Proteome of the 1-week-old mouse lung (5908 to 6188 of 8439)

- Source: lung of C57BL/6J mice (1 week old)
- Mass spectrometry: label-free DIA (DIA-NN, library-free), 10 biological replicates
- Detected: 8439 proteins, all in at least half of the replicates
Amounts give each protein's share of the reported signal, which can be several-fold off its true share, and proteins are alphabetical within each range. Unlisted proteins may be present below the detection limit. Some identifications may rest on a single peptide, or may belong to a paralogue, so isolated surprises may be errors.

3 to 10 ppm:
- Abi3bp ABI family member 3-binding protein
- Abitram Protein Abitram
- Accs 1-aminocyclopropane-1-carboxylate synthase-like protein 1
- Adamtsl4 ADAMTS-like protein 4
- Adgrl3 Adhesion G protein-coupled receptor L3
- Agpat5 1-acyl-sn-glycerol-3-phosphate acyltransferase epsilon
- Ahdc1 Transcription factor Gibbin
- Akap7 A-kinase anchor protein 7 isoform gamma
- Alox15 Polyunsaturated fatty acid lipoxygenase ALOX15
- Alox8 Polyunsaturated fatty acid lipoxygenase ALOX8
- Angel2 Protein angel homolog 2
- Ano1 Anoctamin-1
- Ap1g2 AP-1 complex subunit gamma-like 2
- Ap3m2 AP-3 complex subunit mu-2
- Ap3s2 AP-3 complex subunit sigma-2
- Apbb1ip Amyloid beta A4 precursor protein-binding family B member 1-interacting protein
- Apobec3 DNA dC->dU-editing enzyme APOBEC-3
- Apobr Apolipoprotein B receptor
- Arhgap12 Rho GTPase-activating protein 12
- Arhgap45 Rho GTPase-activating protein 45
- Asap3 Arf-GAP with SH3 domain, ANK repeat and PH domain-containing protein 3
- Asb6 Ankyrin repeat and SOCS box protein 6
- Atp11c Phospholipid-transporting ATPase 11C
- Atp2b3 Calcium-transporting ATPase
- Atxn1l Ataxin-1-like
- Azgp1 Zinc-alpha-2-glycoprotein
- B4galnt1 Beta-1,4 N-acetylgalactosaminyltransferase 1
- Bag4 BAG family molecular chaperone regulator 4
- Bche Cholinesterase
- Bin3 Bridging integrator 3
- Bloc1s3 Biogenesis of lysosome-related organelles complex 1 subunit 3
- Bloc1s5 Biogenesis of lysosome-related organelles complex 1 subunit 5
- Bnip3l BCL2/adenovirus E1B 19 kDa protein-interacting protein 3-like
- Borcs7 BLOC-1-related complex subunit 7
- Brd2 Bromodomain-containing protein 2
- Bri3 Membrane protein BRI3
- C1qtnf3 Complement C1q tumor necrosis factor-related protein 3
- C1s1 Complement C1s-1 subcomponent
- C2cd2 C2 domain-containing protein 2
- Cacnb1 Voltage-dependent L-type calcium channel subunit beta-1
- Camk4 Calcium/calmodulin-dependent protein kinase type IV
- Camsap2 Calmodulin-regulated spectrin-associated protein 2
- Cant1 Soluble calcium-activated nucleotidase 1
- Casc3 Protein CASC3
- Cblb E3 ubiquitin-protein ligase CBL-B
- Cbll1 E3 ubiquitin-protein ligase Hakai
- Cbx4 E3 SUMO-protein ligase CBX4
- Ccdc186 Coiled-coil domain-containing protein 186
- Ccn2 CCN family member 2
- Cd22 B-cell receptor CD22
- Cdyl Chromodomain Y-like protein
- Chmp7 Charged multivesicular body protein 7
- Chst14 Carbohydrate sulfotransferase 14
- Cln5 Bis(monoacylglycero)phosphate synthase CLN5
- Clstn1 Calsyntenin-1
- Commd8 COMM domain-containing protein 8
- Coq8a Atypical kinase COQ8A, mitochondrial
- Cpne2 Copine-2
- Crb3 Protein crumbs homolog 3
- Cript Cysteine-rich PDZ-binding protein
- Crocc Rootletin
- Crtc1 CREB-regulated transcription coactivator 1
- Csf1r Macrophage colony-stimulating factor 1 receptor
- Csgalnact2 Chondroitin sulfate N-acetylgalactosaminyltransferase 2
- Ctdspl CTD small phosphatase-like protein
- Cyp39a1 24-hydroxycholesterol 7-alpha-hydroxylase
- Dapk2 Death-associated protein kinase 2
- Dcaf11 DDB1- and CUL4-associated factor 11
- Dda1 DET1- and DDB1-associated protein 1
- Ddx20 Probable ATP-dependent RNA helicase DDX20
- Ddx49 Probable ATP-dependent RNA helicase DDX49
- Dennd1a DENN domain-containing protein 1A
- Dennd5b DENN domain-containing protein 5B
- Dennd6a Protein DENND6A
- Dglucy D-glutamate cyclase, mitochondrial
- Dhx57 Putative ATP-dependent RNA helicase DHX57
- Dlc1 Rho GTPase-activating protein 7
- Dmac2l ATP synthase subunit s, mitochondrial
- Dmxl2 DmX-like protein 2
- Dock5 Dedicator of cytokinesis protein 5
- Dusp22 Dual specificity protein phosphatase 22
- E2f4 Transcription factor E2F4
- Ecsit Evolutionarily conserved signaling intermediate in Toll pathway, mitochondrial
- Eef1akmt2 EEF1A lysine methyltransferase 2
- Efhc2 EF-hand domain-containing family member C2
- Egf Pro-epidermal growth factor
- Eif4ebp1 Eukaryotic translation initiation factor 4E-binding protein 1
- Elk3 ETS domain-containing protein Elk-3
- Enpp3 Ectonucleotide pyrophosphatase/phosphodiesterase family member 3
- Enpp5 Ectonucleotide pyrophosphatase/phosphodiesterase family member 5
- Entpd5 Ectonucleoside triphosphate diphosphohydrolase 5
- Esf1 ESF1 homolog
- Evi5 Ecotropic viral integration site 5 protein
- Exoc6 Exocyst complex component 6
- Ext2 Exostosin-2
- F10 Coagulation factor X
- Fads2 Acyl-CoA 6-desaturase
- Fahd1 Oxaloacetate tautomerase FAHD1, mitochondrial
- Fam76a Protein FAM76A
- Fbxo6 F-box only protein 6
- Fgr Tyrosine-protein kinase Fgr
- Foxo1 Forkhead box protein O1
- Galt Galactose-1-phosphate uridylyltransferase
- Gga3 ADP-ribosylation factor-binding protein GGA3
- Gimap8 GTPase IMAP family member 8
- Gla Alpha-galactosidase A
- Glt8d1 Glycosyltransferase 8 domain-containing protein 1
- Gng7 Guanine nucleotide-binding protein G(I)/G(S)/G(O) subunit gamma-7
- Gpatch11 G patch domain-containing protein 11
- Gpatch8 G patch domain-containing protein 8
- Gpc6 Glypican-6
- Gpld1 Phosphatidylinositol-glycan-specific phospholipase D
- Gprin3 G protein-regulated inducer of neurite outgrowth 3
- Gspt2 Eukaryotic peptide chain release factor GTP-binding subunit ERF3B
- H2-Q4 Histocompatibility 2, Q region locus 4
- Herc1 HECT and RLD domain-containing E3 ubiquitin protein ligase family member 1
- Hid1 Protein HID1
- Hmg20a High mobility group protein 20A
- Hscb Iron-sulfur cluster co-chaperone protein HscB
- Hspa12a Heat shock 70 kDa protein 12A
- Icmt Protein-S-isoprenylcysteine O-methyltransferase
- Ifi211 Interferon-activable protein 211
- Ifrd2 Interferon-related developmental regulator 2
- Ift80 Intraflagellar transport protein 80 homolog
- Ighv10-3 Immunoglobulin heavy variable V10-3
- Igsf3 Immunoglobulin superfamily member 3
- Irf9 Interferon regulatory factor 9
- Isg20 Interferon-stimulated gene 20 kDa protein
- Itm2c Integral membrane protein 2C
- Itprid2 Protein ITPRID2
- Jun Transcription factor Jun
- Kank4 KN motif and ankyrin repeat domain-containing protein 4
- Kcnab2 Voltage-gated potassium channel subunit beta-2
- Kcnk1 Potassium channel subfamily K member 1
- Kdm6a Lysine-specific demethylase 6A
- Kif4 Chromosome-associated kinesin KIF4
- Kin DNA/RNA-binding protein KIN17
- Klhl9 Kelch-like protein 9
- Krt79 Keratin, type II cytoskeletal 79
- L2hgdh L-2-hydroxyglutarate dehydrogenase, mitochondrial
- Lage3 EKC/KEOPS complex subunit Lage3
- Lhfpl6 LHFPL tetraspan subfamily member 6 protein
- Llph Protein LLP homolog
- Lsm14b Protein LSM14 homolog B
- Lysmd1 LysM and putative peptidoglycan-binding domain-containing protein 1
- Mapk8 Mitogen-activated protein kinase 8
- Mcf2l Guanine nucleotide exchange factor DBS
- Mcl1 Induced myeloid leukemia cell differentiation protein Mcl-1 homolog
- Mindy3 Ubiquitin carboxyl-terminal hydrolase MINDY-3
- Mmgt1 ER membrane protein complex subunit 5
- Mmtag2 Multiple myeloma tumor-associated protein 2 homolog
- Morc2a ATPase MORC2A
- Mrps16 Small ribosomal subunit protein bS16m
- Mrps2 Small ribosomal subunit protein uS2m
- Msrb2 Methionine-R-sulfoxide reductase B2, mitochondrial
- Mt2 Metallothionein-2
- Mtm1 Myotubularin
- Mtmr1 Phosphatidylinositol-3-phosphate phosphatase MTMR1
- Naa40 N-alpha-acetyltransferase 40
- Nanp N-acylneuraminate-9-phosphatase
- Ndc1 Nucleoporin NDC1
- Ndufaf7 Protein arginine methyltransferase NDUFAF7, mitochondrial
- Nedd9 Enhancer of filamentation 1
- Nfkbib NF-kappa-B inhibitor beta
- Nfxl1 Nuclear transcription factor, X-box-binding-like 1
- Nkap NF-kappa-B-activating protein
- Nkx1-2 NK1 transcription factor-related protein 2
- Nop53 Ribosome biogenesis protein NOP53
- Npr1 Atrial natriuretic peptide receptor 1
- Ntn4 Netrin-4
- Orai1 Calcium release-activated calcium channel protein 1
- Paip2 Polyadenylate-binding protein-interacting protein 2
- Pam Peptidyl-glycine alpha-amidating monooxygenase
- Pard3b Partitioning defective 3 homolog B
- Parp10 Protein mono-ADP-ribosyltransferase PARP10
- Pbx3 Pre-B-cell leukemia transcription factor 3
- Pcdh7 Protocadherin 7
- Pex1 Peroxisomal ATPase PEX1
- Pi4kb Phosphatidylinositol 4-kinase beta
- Pik3cb Phosphatidylinositol 4,5-bisphosphate 3-kinase catalytic subunit beta isoform
- Pip5k1a Phosphatidylinositol 4-phosphate 5-kinase type-1 alpha
- Pkp3 Plakophilin-3
- Pnpla6 Patatin-like phospholipase domain-containing protein 6
- Ppp6r2 Serine/threonine-protein phosphatase 6 regulatory subunit 2
- Pptc7 Protein phosphatase PTC7 homolog
- Pramel5 PRAME-like 5
- Prdm16 Histone-lysine N-methyltransferase PRDM16
- Prkch Protein kinase C eta type
- Prmt3 Protein arginine N-methyltransferase 3
- Pwp2 Periodic tryptophan protein 2 homolog
- Pxmp4 Peroxisomal membrane protein 4
- Rab24 Ras-related protein Rab-24
- Rab29 Ras-related protein Rab-7L1
- Rab3il1 Guanine nucleotide exchange factor for Rab-3A
- Rab4a Ras-related protein Rab-4A
- Ramac RNA guanine-N7 methyltransferase activating subunit
- Retreg2 Reticulophagy regulator 2
- Rflnb Refilin-B
- Rftn2 Raftlin-2
- Rfx1 MHC class II regulatory factor RFX1
- Rgl2 Ral guanine nucleotide dissociation stimulator-like 2
- Rgs3 Regulator of G-protein signaling 3
- Riox1 Ribosomal oxygenase 1
- Rnasel 2-5A-dependent ribonuclease
- Rnf121 E3 ubiquitin ligase Rnf121
- Rnf170 E3 ubiquitin-protein ligase RNF170
- Robo1 Roundabout homolog 1
- Rpp40 Ribonuclease P protein subunit p40
- Rusf1 RUS family member 1
- Sbf2 Myotubularin-related protein 13
- Scaf1 Splicing factor, arginine/serine-rich 19
- Scai Protein SCAI
- Scrn1 Secernin-1
- Selenop Selenoprotein P
- Sfr1 Swi5-dependent recombination DNA repair protein 1 homolog
- Sfrp1 Secreted frizzled-related protein 1
- Sft2d2 Vesicle transport protein SFT2B
- Sh2d3c SH2 domain-containing protein 3C
- Sh3d19 SH3 domain-containing protein 19
- Sin3b Paired amphipathic helix protein Sin3b
- Sipa1l3 Signal-induced proliferation-associated 1-like protein 3
- Slc25a15 Mitochondrial ornithine transporter 1
- Slc25a35 Solute carrier family 25 member 35
- Slc25a45 Solute carrier family 25 member 45
- Slc6a14 Sodium- and chloride-dependent neutral and basic amino acid transporter B(0+)
- Smurf2 E3 ubiquitin-protein ligase SMURF2
- Snrk SNF-related serine/threonine-protein kinase
- Snx15 Sorting nexin-15
- Sos1 Son of sevenless homolog 1
- Sphk2 Sphingosine kinase 2
- Spint1 Kunitz-type protease inhibitor 1
- Spout1 28S rRNA (uridine-N(3))-methyltransferase
- Srcap Snf2-related CREBBP activator protein
- St3gal6 Type 2 lactosamine alpha-2,3-sialyltransferase
- Steep1 STING ER exit protein
- Stxbp5 Syntaxin-binding protein 5
- Suds3 Sin3 histone deacetylase corepressor complex component SDS3
- Taf6 Transcription initiation factor TFIID subunit 6
- Taf6l TAF6-like RNA polymerase II p300/CBP-associated factor-associated factor 65 kDa subunit 6L
- Taf8 Transcription initiation factor TFIID subunit 8
- Taf9 Transcription initiation factor TFIID subunit 9
- Tamalin General receptor for phosphoinositides 1-associated scaffold protein
- Tbc1d2 TBC1 domain family member 2A
- Tbc1d23 TBC1 domain family member 23
- Tbc1d24 TBC1 domain family member 24
- Tbc1d8 TBC1 domain family member 8
- Tbck TBC domain-containing protein kinase-like protein
- Tdp1 Tyrosyl-DNA phosphodiesterase 1
- Tjp3 Tight junction protein ZO-3
- Tma16 Translation machinery-associated protein 16
- Tmcc3 Transmembrane and coiled-coil domain protein 3
- Tmem19 Transmembrane protein 19
- Tmem223 Transmembrane protein 223
- Tmem243 Transmembrane protein 243, mitochondrial
- Tmem260 Protein O-mannosyl-transferase TMEM260
- Tmem59 Transmembrane protein 59
- Tmem97 Sigma intracellular receptor 2
- Trim21 E3 ubiquitin-protein ligase TRIM21
- Trim67 Tripartite motif-containing protein 67
- Ttc21b Tetratricopeptide repeat protein 21B
- Ube2j2 Ubiquitin-conjugating enzyme E2 J2
- Unk RING finger protein unkempt homolog
- Usp16 Ubiquitin carboxyl-terminal hydrolase 16
- Usp25 Ubiquitin carboxyl-terminal hydrolase 25
- Usp48 Ubiquitin carboxyl-terminal hydrolase 48
- Vasn Vasorin
- Vps13a Intermembrane lipid transfer protein VPS13A
- Vps8 Vacuolar protein sorting-associated protein 8 homolog
- Vsig10 V-set and immunoglobulin domain-containing protein 10
- Vsig10l V-set and immunoglobulin domain-containing protein 10-like
- Wipf2 WAS/WASL-interacting protein family member 2
- Ythdc2 3'-5' RNA helicase YTHDC2
- Ythdf2 YTH domain-containing family protein 2
- Zdhhc17 Palmitoyltransferase ZDHHC17
- Zfx Zinc finger X-chromosomal protein
- Zmym2 Zinc finger MYM-type protein 2
- Zmynd11 Zinc finger MYND domain-containing protein 11
- Znf622 Cytoplasmic 60S subunit biogenesis factor ZNF622
- Znf652 Zinc finger protein 652
- Znf830 Zinc finger protein 830
- Znf865 Zinc finger protein 865